# Naringenin

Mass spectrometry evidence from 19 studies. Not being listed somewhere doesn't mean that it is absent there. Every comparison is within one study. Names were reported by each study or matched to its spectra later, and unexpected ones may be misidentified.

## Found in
saliva (Homo sapiens)	2 studies
cecal contents (Mus musculus)	2 studies
edible part (Glycine max)	1 study
intestinal lumen (Homo sapiens)	1 study
stool (Homo sapiens)	1 study
blood serum (Homo sapiens)	1 study
young leaf (Malus domestica)	1 study
cecal contents (Mus musculus with Clostridioides difficile)	1 study
feces (Mus musculus)	1 study
small intestine contents (Mus musculus)	1 study
cecum (Mus musculus with Escherichia coli)	1 study
cecum (Mus musculus)	1 study
colon mucosa (Mus musculus)	1 study
blood serum (Mus musculus)	1 study
stomach contents (Mus musculus)	1 study
proximal small intestine contents (Mus musculus)	1 study
mid small intestine contents (Mus musculus)	1 study
distal small intestine contents (Mus musculus)	1 study
colon contents (Mus musculus)	1 study
flag leaf (Oryza sativa)	1 study
leaf (Oryza sativa)	1 study
fruit (Phoenix dactylifera)	1 study
urine (Rattus norvegicus)	1 study
edible part (Solanum lycopersicum)	1 study
leaf (Zea mays with Cochliobolus heterostrophus)	1 study
feces (microbial community with Homo sapiens)	1 study

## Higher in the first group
amoxicillin vs vehicle — luminal contents of the cecum of C57BL/6 mice — 7× (n=6)
amoxicillin vs vehicle — luminal contents of the colon of C57BL/6 mice — 4.1× (n=5)
Cochliobolus heterostrophus inoculation vs mock, both at 28°C — leaves of 14-day-old maize plants — 120× (n=6)
38°C vs 28°C growth, mock-inoculated — leaves of 14-day-old maize plants — 5.1× (n=5)
Cochliobolus heterostrophus inoculation vs mock, both after heat stress and return to 28°C — leaves of 14-day-old maize plants — 75× (n=4)

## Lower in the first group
week 4 vs week 1 after diagnosis — stool of people with primary Clostridioides difficile infection — 3.7× (n=36)